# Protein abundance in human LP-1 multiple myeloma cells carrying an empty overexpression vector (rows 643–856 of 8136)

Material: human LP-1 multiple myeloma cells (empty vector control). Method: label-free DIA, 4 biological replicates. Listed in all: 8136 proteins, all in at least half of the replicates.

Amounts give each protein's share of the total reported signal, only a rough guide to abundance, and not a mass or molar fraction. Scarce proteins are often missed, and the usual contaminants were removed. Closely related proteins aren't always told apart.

PSMC6 [P62333]: 0.025%; AHCYL1 [O43865]: 0.025%; CORO7 [P57737]: 0.025%; SLC3A2 [P08195]: 0.024%; BSG [P35613]: 0.024%; RAB11B [Q15907]: 0.024%; CARM1 [Q86X55]: 0.024%; SRRT [Q9BXP5]: 0.024%; AHSA1 [O95433]: 0.024%; EPM2AIP1 [Q7L775]: 0.024%; RAC1 [P63000]: 0.024%; NUDT21 [O43809]: 0.024%; SNAP23 [O00161]: 0.024%; HNRNPH2 [P55795]: 0.024%; VAPA [Q9P0L0]: 0.024%; PSMB9 [P28065]: 0.024%; PAFAH1B1 [P43034]: 0.024%.
RPA1 [P27694]: 0.024%; TPD52 [P55327]: 0.024%; SSB [P05455]: 0.024%; PSMB1 [P20618]: 0.024%; ABRACL [Q9P1F3]: 0.024%; SFXN1 [Q9H9B4]: 0.024%; PQBP1 [O60828]: 0.024%; USP5 [P45974]: 0.024%; ADAR [P55265]: 0.024%; INTS2 [Q9H0H0]: 0.023%; LMAN1 [P49257]: 0.023%; RAD21 [O60216]: 0.023%; DCXR [Q7Z4W1]: 0.023%; DDT [P30046]: 0.023%; NUP93 [Q8N1F7]: 0.023%; AMOT [Q4VCS5]: 0.023%; OLA1 [Q9NTK5]: 0.023%.
MTDH [Q86UE4]: 0.023%; CTPS1 [P17812]: 0.023%; STRAP [Q9Y3F4]: 0.023%; PPT1 [P50897]: 0.023%; EIF3C [Q99613]: 0.023%; ARPC1B [O15143]: 0.023%; COPB2 [P35606]: 0.023%; UBE2D3 [P61077]: 0.023%; SRSF11 [Q05519]: 0.023%; GSPT1 [P15170]: 0.023%; CHCHD2 [Q9Y6H1]: 0.023%; MAT2B [Q9NZL9]: 0.023%; BTF3 [P20290]: 0.023%; PPIL1 [Q9Y3C6]: 0.023%; TOP1 [P11387]: 0.023%; SEPTIN2 [Q15019]: 0.023%; DHX15 [O43143]: 0.023%.
GSS [P48637]: 0.023%; WDR12 [Q9GZL7]: 0.023%; EIF3G [O75821]: 0.023%; SMARCB1 [Q12824]: 0.023%; PABPN1 [Q86U42]: 0.022%; NUMA1 [Q14980]: 0.022%; PSMD13 [Q9UNM6]: 0.022%; FMNL1 [O95466]: 0.022%; SMARCD2 [Q92925]: 0.022%; CDC5L [Q99459]: 0.022%; RARS1 [P54136]: 0.022%; SUGT1 [Q9Y2Z0]: 0.022%; PSMB4 [P28070]: 0.022%; MCM6 [Q14566]: 0.022%; ATP6V1A [P38606]: 0.022%; HCFC1 [P51610]: 0.022%; AKR1B1 [P15121]: 0.022%.
LRPPRC [P42704]: 0.022%; UBTF [P17480]: 0.022%; ACTL6A [O96019]: 0.022%; PRMT1 [Q99873]: 0.022%; TPT1 [P13693]: 0.022%; ACOT7 [O00154]: 0.022%; PAFAH1B2 [P68402]: 0.022%; PLP2 [Q04941]: 0.022%; DNAJA2 [O60884]: 0.022%; PSMD6 [Q15008]: 0.022%; PSMA2 [P25787]: 0.022%; MANF [P55145]: 0.022%; PNN [Q9H307]: 0.022%; VAT1 [Q99536]: 0.022%; PABPC4 [Q13310]: 0.022%; HSPH1 [Q92598]: 0.022%; PAFAH1B3 [Q15102]: 0.022%.
EIF3B [P55884]: 0.022%; LMNB2 [Q03252]: 0.022%; ETF1 [P62495]: 0.022%; CHD4 [Q14839]: 0.022%; H1-2 [P16403]: 0.022%, detected in 3 of 4; HMGCS1 [Q01581]: 0.022%; VRK1 [Q99986]: 0.022%; CREBZF [Q9NS37]: 0.022%; LSM2 [Q9Y333]: 0.022%; GALM [Q96C23]: 0.021%; EIF3I [Q13347]: 0.021%; NDUFAF2 [Q8N183]: 0.021%; DRAP1 [Q14919]: 0.021%; COX5B [P10606]: 0.021%; ACP1 [P24666]: 0.021%; VDAC2 [P45880]: 0.021%; PSMA3 [P25788]: 0.021%.
DLAT [P10515]: 0.021%; SEPTIN7 [Q16181]: 0.021%; SARNP [P82979]: 0.021%; VPS13C [Q709C8]: 0.021%; WDR77 [Q9BQA1]: 0.021%; MTA2 [O94776]: 0.021%; ATXN2L [Q8WWM7]: 0.021%; ARF4 [P18085]: 0.021%; ME2 [P23368]: 0.021%; HIBADH [P31937]: 0.021%; ARPC2 [O15144]: 0.021%; PSMB10 [P40306]: 0.021%; DNM2 [P50570]: 0.021%; SKP1 [P63208]: 0.021%; LAMP2 [P13473]: 0.021%; BID [P55957]: 0.021%; CIRBP [Q14011]: 0.021%.
LUC7L2 [Q9Y383]: 0.021%; IQGAP1 [P46940]: 0.021%; DDX21 [Q9NR30]: 0.02%; TLN1 [Q9Y490]: 0.02%; MVP [Q14764]: 0.02%; IFI16 [Q16666]: 0.02%; HLA-C [P10321]: 0.02%; PDIA5 [Q14554]: 0.02%; SUMO1 [P63165]: 0.02%; UQCRH [P07919]: 0.02%; ALDH18A1 [P54886]: 0.02%; IPO7 [O95373]: 0.02%; PPM1G [O15355]: 0.02%; PSMB8 [P28062]: 0.02%; EIF4G1 [Q04637]: 0.02%; MYBBP1A [Q9BQG0]: 0.02%; DEK [P35659]: 0.02%.
GOLGA2 [Q08379]: 0.02%; G3BP2 [Q9UN86]: 0.02%; USP10 [Q14694]: 0.02%; ENO2 [P09104]: 0.02%; GCDH [Q92947]: 0.02%; PDHA1 [P08559]: 0.02%; SARS1 [P49591]: 0.02%; PLAA [Q9Y263]: 0.02%; ITGB3BP [Q13352]: 0.02%; RPA2 [P15927]: 0.02%; ATP5MF [P56134]: 0.02%; ZNRD2 [O60232]: 0.02%; NOC2L [Q9Y3T9]: 0.02%; PRPF8 [Q6P2Q9]: 0.02%; NMT1 [P30419]: 0.02%; GTPBP1 [O00178]: 0.02%; CSK [P41240]: 0.02%.
CRTAP [O75718]: 0.02%; IPO5 [O00410]: 0.02%; CELF1 [Q92879]: 0.02%; PAWR [Q96IZ0]: 0.02%; DCPS [Q96C86]: 0.02%; RAVER1 [Q8IY67]: 0.019%; DPY30 [Q9C005]: 0.019%; RRP12 [Q5JTH9]: 0.019%; PPP1CC [P36873]: 0.019%; EIF3A [Q14152]: 0.019%; LAP3 [P28838]: 0.019%; BPTF [Q12830]: 0.019%; SSR4 [P51571]: 0.019%; LARP1 [Q6PKG0]: 0.019%; UBE2V1 [Q13404]: 0.019%; ACY1 [Q03154]: 0.019%; SPTBN1 [Q01082]: 0.019%.
LTA4H [P09960]: 0.019%; GLRX3 [O76003]: 0.019%; NDUFA5 [Q16718]: 0.019%; CALU [O43852]: 0.019%; ASNS [P08243]: 0.019%; PRMT5 [O14744]: 0.019%; HLA-G [P17693]: 0.019%, detected in 3 of 4; PHF5A [Q7RTV0]: 0.019%; SON [P18583]: 0.019%; CAD [P27708]: 0.019%; MAGOH [P61326]: 0.019%; SRSF10 [O75494]: 0.019%; GRB2 [P62993]: 0.019%; CTSB [P07858]: 0.019%; GAR1 [Q9NY12]: 0.019%; RAB6A [P20340]: 0.019%; MT-CO2 [P00403]: 0.019%.
ATP6V1B2 [P21281]: 0.019%; ATP5F1E/ATP5F1EP2 [P56381]: 0.019%; NEDD8 [Q15843]: 0.019%; CPSF6 [Q16630]: 0.018%; GRWD1 [Q9BQ67]: 0.018%; BZW2 [Q9Y6E2]: 0.018%; HP1BP3 [Q5SSJ5]: 0.018%; EIF3E [P60228]: 0.018%; EIF2S2 [P20042]: 0.018%; GLOD4 [Q9HC38]: 0.018%; SEC13 [P55735]: 0.018%; SPTAN1 [Q13813]: 0.018%; COPZ1 [P61923]: 0.018%; TIMM13 [Q9Y5L4]: 0.018%; SPCS3 [P61009]: 0.018%; ENSA [O43768]: 0.018%; NPEPPS [P55786]: 0.018%.
SRSF6 [Q13247]: 0.018%; RPL37A [P61513]: 0.018%; CDK6 [Q00534]: 0.018%; COX4I1 [P13073]: 0.018%; YWHAH [Q04917]: 0.018%; SUCLG1 [P53597]: 0.018%; DR1 [Q01658]: 0.018%; MTAP [Q13126]: 0.018%; SF3A3 [Q12874]: 0.018%; ARPC5L [Q9BPX5]: 0.018%.